Title: Mycobacterium tuberculosis Probable transmembrane protein (Rv2617c)

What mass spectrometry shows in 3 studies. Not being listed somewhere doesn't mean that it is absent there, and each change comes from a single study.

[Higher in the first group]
* DETA/NO (20 h) vs untreated, in Mycobacterium tuberculosis H37Rv cultured in Middlebrook 7H9 broth: 30× (n=3)

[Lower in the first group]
* corramycin (0.125x MIC, 5 d) vs DMSO, in Mycobacterium tuberculosis H37Ra cells grown in 7H9 medium with OADC: 1.6× (n=4)
* acid stress pH 4.5 vs pH 6.5, in cell lysate of Mycobacterium tuberculosis clinical isolate S169 cultures: 5.8× (n=3)